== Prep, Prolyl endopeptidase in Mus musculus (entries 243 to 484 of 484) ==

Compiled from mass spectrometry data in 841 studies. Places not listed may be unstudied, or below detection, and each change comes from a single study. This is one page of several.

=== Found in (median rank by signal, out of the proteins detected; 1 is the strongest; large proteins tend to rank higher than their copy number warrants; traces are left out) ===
cornea [rank 510 of 1100 (1 study)]
left ventricle [rank 1000 of 4700 (6 studies, 560 to 2000)]
calvaria [rank 1000 of 4600 (1 study)]
brainstem [rank 1100 of 5000 (2 studies, 610 to 1500)]
hypothalamus [rank 1100 of 5000 (8 studies, middle half 1000 to 1400)]
macrophages [rank 1100 of 5500 (2 studies, 720 to 1600)]
peritoneal macrophages [rank 1300 of 6800 (1 study)]
pancreatic epithelial cells [rank 1100 of 5400 (1 study)]
peritoneal mast cells [rank 1100 of 4700 (1 study)]
small intestine [rank 1200 of 6000 (2 studies, 980 to 1400)]
femur [rank 1200 of 6200 (1 study)]
microglia [rank 1100 of 5200 (9 studies, middle half 640 to 1400)]
suprachiasmatic nucleus [rank 610 of 1500 (1 study)]
cardiac endothelial cells [rank 730 of 2100 (1 study)]
left atrium [rank 1200 of 5300 (2 studies, 890 to 1400)]
cerebrospinal fluid [rank 700 of 1900 (3 studies, 630 to 1100)]
pelvis [rank 1200 of 6100 (1 study)]
gonadal white adipose tissue [rank 520 of 1000 (1 study)]
CGR8 cells [rank 1300 of 6000 (1 study)]
LSK hematopoietic stem and progenitor cells [rank 640 of 1500 (1 study)]
dentate gyrus granule cell layer [rank 1000 of 3700 (1 study)]
splenic CD4+ T cells [rank 720 of 1700 (1 study)]
frontal cortex [rank 1300 of 5400 (2 studies, 1200 to 1500)]
subcutaneous adipose tissue [rank 1400 of 6200 (2 studies, 520 to 2400)]
type II pneumocytes [rank 730 of 1600 (1 study)]
heart left ventricle [rank 980 of 2900 (7 studies, 410 to 1300)]
right atrium [rank 1400 of 5500 (2 studies, 1000 to 1700)]
monocytic MDSCs [rank 790 of 1900 (1 study)]
dorsal root ganglion [rank 1600 of 7900 (3 studies, 530 to 1800)]
feces (microbial community with Mus musculus) [rank 510 of 750 (1 study)]
bone marrow-derived macrophages (Mus musculus with Mycobacterium avium) [rank 860 of 2100 (1 study)]
epididymal white adipose tissue [rank 1300 of 4800 (5 studies, 620 to 1800)]
tear fluid [rank 680 of 1300 (2 studies, 660 to 690)]
hippocampal CA pyramidal cell layer [rank 1200 of 3800 (1 study)]
muscle-tendon junction [rank 1100 of 3400 (1 study)]
right ventricle [rank 1300 of 4800 (4 studies, 840 to 2000)]
naive CD8+ T cells [rank 1300 of 4700 (2 studies, 1200 to 1500)]
Pfa1 embryonic fibroblasts [rank 1000 of 2800 (1 study)]
spinal cord [rank 1100 of 3400 (4 studies, 640 to 1800)]
kidney [rank 1400 of 5100 (25 studies, middle half 880 to 1700)]
rod photoreceptors [rank 640 of 1100 (1 study)]
cerebellum [rank 1200 of 3600 (11 studies, middle half 790 to 1600)]
morula [rank 1000 of 2400 (4 studies, 670 to 3400)]
cochlea [rank 730 of 1300 (1 study)]
kidney glomerulus [rank 1900 of 8800 (1 study)]
forebrain excitatory neurons [rank 1400 of 4700 (1 study)]
intestinal epithelial cells [rank 1800 of 7300 (1 study)]
glomerular endothelial cells [rank 1300 of 4000 (1 study)]
tendon [rank 1200 of 3000 (2 studies, 680 to 1700)]
aorta [rank 1400 of 4000 (4 studies, 21 to 2100)]
medial prefrontal cortex [rank 1100 of 2400 (1 study)]
dorsal root ganglion macrophages [rank 950 of 1900 (1 study)]
embryo [rank 1600 of 5400 (2 studies, 460 to 2800)]
aortic root [rank 1100 of 2400 (1 study)]
nucleus accumbens [rank 930 of 1700 (4 studies, 640 to 1200)]
brown adipose tissue [rank 1500 of 4500 (10 studies, middle half 1300 to 1600)]
brain endothelial cells [rank 1500 of 4300 (5 studies, 1300 to 1500)]
marginal zone B cells [rank 1600 of 4900 (1 study)]
splenic marginal zone B cells [rank 1600 of 4900 (1 study)]
dentate gyrus [rank 1400 of 3800 (2 studies, 1300 to 1600)]
mammary xenograft tumor (Homo sapiens with Mus musculus) [rank 2200 of 8100 (1 study)]
pulmonary artery smooth muscle cells [rank 1100 of 2200 (1 study)]
inhibitory forebrain neurons [rank 1500 of 3800 (1 study)]
MIN6 cells [rank 1800 of 5600 (2 studies, 880 to 2800)]
caudate putamen [rank 940 of 1500 (1 study)]
lung adenocarcinoma cells [rank 1800 of 5500 (1 study)]
ear dermis [rank 1100 of 2000 (1 study)]
kidney (Mus musculus with Mouse kidney parvovirus) [rank 1200 of 2100 (1 study)]
colon epithelium (Mus musculus with Citrobacter rodentium) [rank 2000 of 6300 (1 study)]
induced regulatory T cells [rank 1600 of 3800 (1 study)]
back skin dermis [rank 1100 of 1900 (1 study)]
glomerulus [rank 1700 of 4200 (3 studies, 930 to 1700)]
colonic mucus [rank 1000 of 1500 (1 study)]
adipose tissue [rank 2100 of 6500 (1 study)]
prostate [rank 1500 of 3100 (2 studies)]
primary hepatocytes [rank 1900 of 4900 (2 studies, 1500 to 2300)]
abscess interface (Mus musculus with Staphylococcus aureus) [rank 1300 of 2200 (1 study)]
RIL-175 cells [rank 1300 of 1900 (1 study)]
kidney abscess (Mus musculus with Staphylococcus aureus) [rank 1400 of 2100 (1 study)]
full-grown oocytes [rank 2000 of 4200 (1 study)]
motor cortex [rank 1400 of 2100 (1 study)]
gastric epithelial cells [rank 2000 of 4400 (1 study)]
mesangial cells [rank 1900 of 3500 (1 study)]
splenic red pulp macrophages [rank 2600 of 6400 (1 study)]
8-cell embryo [rank 1600 of 2400 (1 study)]
oocytes and preimplantation embryos [rank 1800 of 2600 (1 study)]
kidney tubules [rank 3100 of 6100 (2 studies, 2700 to 3600)]
mast cells [rank 3400 of 6600 (1 study)]
liver-recruited macrophages [rank 3200 of 4600 (1 study)]

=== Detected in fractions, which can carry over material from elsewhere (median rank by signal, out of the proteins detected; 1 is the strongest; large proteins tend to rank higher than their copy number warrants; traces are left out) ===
small intestine, extracellular vesicles [rank 37 of 900 (1 study)]
embryonic fibroblasts, cytoplasm [rank 69 of 2000 (1 study)]
cytotoxic T cells, culture medium [rank 63 of 1000 (1 study)]
C2C12 cells, cytoplasm [rank 170 of 6900 (1 study)]
primary myoblasts, cytoplasm [rank 130 of 3800 (1 study)]
MH-S cells, extracellular vesicles [rank 180 of 4300 (1 study)]
pancreatic cancer cells, culture medium [rank 140 of 2800 (1 study)]
lung, soluble fraction [rank 120 of 1900 (1 study)]
skeletal muscle, cytosol [rank 140 of 1500 (1 study)]
dental epithelium, cytoplasm [rank 110 of 790 (1 study)]
Renca cells, extracellular vesicles [rank 120 of 840 (1 study)]
bone marrow-derived macrophages, culture medium [rank 160 of 1200 (1 study)]
9091 pancreatic cancer cells, culture medium [rank 250 of 2700 (1 study)]
SCLC cells, extracellular vesicles [rank 230 of 2300 (1 study)]
hepatic stellate cells, cytosol [rank 280 of 3100 (1 study)]
cerebral cortex, synaptoneurosomes [rank 470 of 8600 (1 study)]
lung, insoluble fraction [rank 240 of 2000 (1 study)]
bone marrow, cytoplasm [rank 460 of 7300 (1 study)]
embryonic fibroblasts, membranes [rank 340 of 3700 (1 study)]
brain endothelial cells, culture medium [rank 250 of 2000 (1 study)]
lung, extracellular vesicles [rank 350 of 3600 (1 study)]
cortical cultures, culture medium (Mus musculus with Human alphaherpesvirus 1) [rank 330 of 2600 (1 study)]
dental epithelium, nucleus [rank 300 of 2000 (1 study)]
cortical neuron neurites, neurites [rank 450 of 4500 (1 study)]
retina outer nuclear layer, outer nuclear layer [rank 380 of 3200 (1 study)]
astrocytes, culture medium [rank 410 of 3400 (1 study)]
T-cell blasts, exosomes [rank 420 of 3500 (1 study)]
dermal microvascular endothelial cells, extracellular vesicles [rank 420 of 3300 (1 study)]
striatum, extracellular vesicles [rank 210 of 790 (1 study)]
cortical cultures, culture medium [rank 370 of 2500 (1 study)]
retina photoreceptor segments, photoreceptor segments [rank 420 of 3000 (1 study)]
8661 pancreatic cancer cells, culture medium [rank 390 of 2600 (1 study)]
4T1 cells, extracellular vesicles [rank 250 of 1100 (1 study)]
embryonic fibroblasts, culture medium [rank 370 of 2300 (2 studies, 270 to 480)]
pancreas, soluble fraction [rank 510 of 4000 (1 study)]
C2C12 myotubes, culture medium [rank 280 of 1200 (1 study)]
stem cells, chromatin [rank 540 of 4300 (1 study)]
bone marrow c-Kit+ cells, culture medium [rank 270 of 1000 (1 study)]
hepatocytes, culture medium [rank 320 of 1400 (1 study)]
MIN6 cells, culture medium [rank 300 of 1100 (1 study)]
cancer-associated fibroblasts, culture medium [rank 530 of 3400 (1 study)]
cortical neurons, axons [rank 320 of 1100 (1 study)]
heart, membranes [rank 660 of 4900 (1 study)]
gonadal white adipocytes, culture medium [rank 790 of 6900 (1 study)]
liver, cytoplasm [rank 780 of 6600 (1 study)]
embryonic stem cells, cytosol [rank 550 of 3300 (1 study)]
embryonic stem cells, nucleus [rank 640 of 4200 (1 study)]
mesothelial cells, cytosol [rank 650 of 4200 (1 study)]
small intestinal epithelial cells, cytosol [rank 720 of 4900 (1 study)]
synaptosomes [rank 560 of 3000 (1 study)]
E0771 LM2 cells, plasma membrane [rank 600 of 3300 (1 study)]
iKras PDAC cells, RNA-bound proteins (OOPS interface) [rank 550 of 2600 (1 study)]
hippocampus, cytosol [rank 1000 of 7800 (1 study)]
cortical neuron soma, soma [rank 870 of 5800 (1 study)]
brain, synaptic vesicles [rank 640 of 3100 (1 study)]
bone marrow neutrophils, neutrophil extracellular traps [rank 810 of 4600 (1 study)]
iKras PDAC cells, OOPS organic phase [rank 620 of 2600 (1 study)]
heart left ventricle, soluble fraction [rank 750 of 3800 (1 study)]
cerebral cortex, cytosol [rank 1100 of 8200 (1 study)]
frontal cortex, synaptosomes [rank 680 of 3000 (1 study)]
hippocampus, FACS-sorted mossy fiber synaptosomes [rank 640 of 2400 (1 study)]
liver, mitochondria [rank 680 of 2700 (1 study)]
bone marrow neutrophils, neutrophil extracellular traps (Mus musculus with SFTS virus) [rank 860 of 4200 (1 study)]
T-cell blasts, T-cell immunological synaptosomes [rank 770 of 3300 (1 study)]
lung, nuclear extract [rank 1200 of 7400 (1 study)]
brain endothelial cells, extracellular vesicles [rank 990 of 4900 (1 study)]
gastrocnemius muscle, soluble fraction [rank 940 of 4300 (1 study)]
embryonic stem cells, mitotic chromosomes [rank 800 of 3100 (1 study)]
hippocampus, synaptosomes [rank 1100 of 5000 (3 studies, 880 to 2200)]
liver, post-nuclear supernatant [rank 1000 of 3800 (1 study)]
retina, membranes [rank 1100 of 4200 (1 study)]
brain microvessels, microvascular fragments [rank 1600 of 9100 (1 study)]
early differentiated embryonic stem cells, chromatin [rank 1100 of 4200 (1 study)]
cerebral cortex, synaptosomes [rank 1400 of 6400 (2 studies, 860 to 1900)]
epiblast stem cells, chromatin [rank 1100 of 4000 (1 study)]
brain, synaptoneurosomes [rank 1200 of 4300 (1 study)]
C2C12 cells, nucleus [rank 1500 of 5800 (1 study)]
striatum, synaptosomes [rank 1900 of 7800 (1 study)]
bone marrow, membranes [rank 2100 of 8500 (1 study)]

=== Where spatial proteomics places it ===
cytosol [E14TG2a cells]
plasma membrane (UniProt gives cytoplasm) [cortical neurons]
cytoplasm [liver]

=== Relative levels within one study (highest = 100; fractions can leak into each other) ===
liver 100, brain 71, kidney 51
thymus 100, spleen 62, lung 22, kidney 6
blastocyst 100, morula 25, 8-cell embryo 17, 4-cell embryo 11, down to late 2-cell embryo 9
BV-2 cells 100, cultured microglia 73, microglia 19
liver 100, brain 73, kidney 51
lung 100, skeletal muscle 76, heart 73, stomach 60, down to kidney 26
paw skin 100, sciatic nerve 46, dorsal root ganglion 26, dorsal spinal cord 21
fractions of neural stem cells: cytosol 100, whole 48, nucleus 5
fractions of 4T1 cells: motile vesicles 100, large extracellular vesicles 71, small extracellular vesicles 62, 2800 g pellet 56, down to blebbisomes 38

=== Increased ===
TLR9 ligand added vs none, in wild-type B cells stimulated with anti-IgM and anti-CD40 [splenic CD23+ B cells from mice, purified and stimulated in vitro]: 1.4× (n=4)
TLR9 ligand added vs none, in Rock1 knockout B cells stimulated with anti-IgM and anti-CD40 [splenic CD23+ B cells from mice, purified and stimulated in vitro]: 1.4× (n=4)
blastocyst vs full-grown oocyte [blastocysts from C57BL/6J female x PWK/PhJ male mice, cultured in vitro from 8-cell embryos vs full-grown oocytes of C57BL/6J female mice]: 62× (n=2)
Zbed6 knockout vs wild type [C2C12 mouse myoblast cells]: 1.5×
CD3/CD28 stimulation for 48 h vs not stimulated, Foxk1 knockout [CD8+ T cells from wild-type mice]: 2.2× (n=4)
day 3 vs day 0 of reprogramming, wild-type [mouse embryonic fibroblasts and early iPSC colonies during reprogramming with Yamanaka factors]: 2.1× (n=3)
day 3 vs day 0 of reprogramming, CYLD-deficient [mouse embryonic fibroblasts and early iPSC colonies during reprogramming with Yamanaka factors]: 1.9× (n=3)
2i + LIF medium vs serum + LIF medium [chromatin purified by SPACE from 46C mouse embryonic stem cells]: 2.4× (n=2)
2i + LIF medium vs serum + LIF medium [46C mouse embryonic stem cells]: 1.5× (n=2)
8 weeks high-fat diet vs 8 weeks regular chow [epididymal visceral white adipose tissue of mice]: 2.2× (n=5)
120 h vs 0 h [mouse embryonic stem cell-derived gastruloids]: 1.5× (n=3)
medium from Atg7 knockout adipocytes vs medium from wild type adipocytes, both on high-fat diet [medium conditioned for 24 h by gonadal white adipose tissue adipocytes from high-fat-diet-fed mice]: 1.6× (n=4)
unilateral ureteral obstruction vs sham operation [kidney of adult mice]: 2.2× (n=5)
day 21 vs day 7 of osteogenic differentiation [matrix vesicles isolated from extracellular matrix of MC3T3-E1 mouse osteoblast cultures]: 1.7× (n=3)
4F mini-oocytes (day 21) vs in vivo fully grown oocytes [oocyte-like cells (mini-oocytes) induced in culture from mouse embryonic stem cells vs fully grown oocytes collected from ovaries of mice]: 6.3× (n=3)
8F mini-oocytes (day 21) vs in vivo fully grown oocytes [oocyte-like cells (mini-oocytes) induced in culture from mouse embryonic stem cells vs fully grown oocytes collected from ovaries of mice]: 5.1× (n=3)
morula vs 8-cell embryo [mouse oocytes and pre-implantation embryos, zona pellucida removed]: quantified only in Morula (n=2)
24 h activation with anti-CD3/CD28 vs resting, young mice [naive CD4+ T cells purified from spleens of mice]: 1.9× (n=3)
E15.5 vs E14 [neocortex lysate of CD-1 mice]: 3.2× (n=3)
activated (CD11a-positive) vs control (CD11a-negative) CD4+ T cells, in P2rx7 knockout mice [flow-sorted splenic CD4+ T cells from Plasmodium chabaudi-infected mice at day 6 of infection]: 1.9× (n=3)

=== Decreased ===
leukemia with heterozygous mutant IL7R vs control pro/pre-B cells [sorted CD45-intermediate B220-intermediate IgM-negative pro- and pre-B cell precursors from bone marrow of mice]: 1.9× (n=3)
4 weeks vs 1 week of age [brain of C57BL/6J mice]: 1.8× (n=9)
3 months vs 1 month old, wild type [crude synaptic vesicle fraction from brains of mice]: 2× (n=3)
wild-type C. rodentium-attached cells (6 dpi) vs uninfected [EpCAM+ colonic epithelial cells sorted from distal colon of C57BL/6 mice]: 1.9× (n=3)
CRM12 C. rodentium-attached cells (6 dpi) vs uninfected [EpCAM+ colonic epithelial cells sorted from distal colon of C57BL/6 mice]: 1.8× (n=3)
C. rodentium-attached vs non-attached cells, wild-type infection at 6 dpi [EpCAM+ colonic epithelial cells sorted from distal colon of C57BL/6 mice]: 1.6× (n=3)
C. rodentium-attached vs non-attached cells, CRM12 infection at 6 dpi [EpCAM+ colonic epithelial cells sorted from distal colon of C57BL/6 mice]: 1.5× (n=3)
CYLD-deficient vs wild-type, day 3 of reprogramming [mouse embryonic fibroblasts and early iPSC colonies during reprogramming with Yamanaka factors]: 1.9× (n=3)
CYLD-deficient vs wild-type, day 4 of reprogramming [mouse embryonic fibroblasts and early iPSC colonies during reprogramming with Yamanaka factors]: 2.3× (n=3)
48 h of epiblast-like cell induction vs untreated [mouse embryonic stem cells (E14TG2a) differentiated towards epiblast-like cells]: 2.6× (n=4)
72 h of epiblast-like cell induction vs untreated [mouse embryonic stem cells (E14TG2a) differentiated towards epiblast-like cells]: 2.4× (n=4)
epiblast-like stem cells (72 h) vs 2iL ground state [mouse E14Tg2a embryonic stem cells]: 1.8× (n=3)
2iL to serum/LIF for 3 days vs 2iL [mouse E14Tg2a embryonic stem cells]: 1.9× (n=3)
2iL to serum/LIF for 7 days vs 2iL [mouse E14Tg2a embryonic stem cells]: 1.6× (n=3)
epiblast-like cells (48 h differentiation) vs naive embryonic stem cells, both wild type [epiblast-like cells differentiated for 48 h from mouse J1 embryonic stem cells vs naive mouse J1 embryonic stem cells cultured in 2i/LIF]: 1.8× (n=3)
4 weeks vs 1 week of age [kidney of C57BL/6J mice]: 1.5× (n=10)
Mettl9 knockout vs wild type [neural stem cells differentiated in culture from mouse E14 embryonic stem cells]: 1.6× (n=3)
postnatal day 5 vs day 2 [oocytes isolated from mouse ovaries]: 2.8× (n=6)
postnatal day 10 vs day 5 [oocytes isolated from mouse ovaries]: 1.5× (n=6)
postnatal day 21 vs day 15 [oocytes isolated from mouse ovaries]: 2× (n=6)

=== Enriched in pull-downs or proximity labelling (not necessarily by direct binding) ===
TurboID-expressing cells vs untransduced cells, both with biotin and PBS [streptavidin pull-downs of biotinylated proteins from BV-2 mouse microglia expressing TurboID alone vs streptavidin pull-downs of biotinylated proteins from untransduced BV-2 mouse microglia]: 11× (n=3)
p100-AmotL2 BioID vs empty vector BioID, both with biotin [biotin-treated BioID pull-downs from mouse MS1 endothelial cells]: quantified only in p100-AmotL2 (n=3)
APEX2-CCNF biotinylation with biotin-phenol vs without biotin-phenol [streptavidin pull-downs from mouse N2a cells stably expressing myc-APEX2-CCNF]: 3.5× (n=3)
TMEM192-3xHA anti-HA LysoIP vs untagged background, cells without human APOE [anti-HA lysosome immunoprecipitates from mouse Neuro-2a neuroblastoma cells]: 9.7× (n=3)
TMEM192-3xHA anti-HA LysoIP vs untagged background, cells expressing human APOE3 [anti-HA lysosome immunoprecipitates from mouse Neuro-2a neuroblastoma cells]: 13× (n=3)

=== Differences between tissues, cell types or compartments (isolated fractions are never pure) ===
MoVes vs small EVs [extracellular vesicles from mouse 4T1 breast cancer cells]: 1.8× higher (n=3)
brain capillary fraction vs whole brain lysate [Mus musculus]: 5.4× lower (n=4)
nuclear extract vs cytosolic fraction [fractions of E14 mouse embryonic stem cells]: 4.4× lower (n=2)
kidney vs brain [Mus musculus]: 1.4× lower (n=2)
kidney vs liver, ZT4 [Mus musculus nuclear extract]: 2.5× lower (n=3)
liver vs brain [Mus musculus]: 1.4× higher (n=2)
lung vs kidney [Mus musculus]: 2.9× higher (n=3)
lung vs liver, ZT7 [Mus musculus nuclear extract]: 6.3× higher (n=3)
mesangial cells vs endothelial cells [Mus musculus]: 1.9× lower (n=5)
nucleus vs whole cell input [mouse neural stem cells]: 10× lower (n=4)
nucleus vs cytosol [mouse neural stem cells]: 21× lower (n=4)
epithelial cell-enriched fraction vs whole jejunum tissue [Mus musculus]: 1.9× higher (n=9)
exosomes vs parental cell lysate [Mus musculus T-cell blasts]: 2.5× lower (n=3)

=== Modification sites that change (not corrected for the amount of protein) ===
S667 phosphorylation (Q9QUR6): long-acting glucagon analogue vs vehicle, chow diet [liver of mice]: 4.7× higher (n=4)
S667 phosphorylation (Q9QUR6): long-acting glucagon analogue vs vehicle, wild type on high-fat diet [liver of mice]: 5× higher (n=4)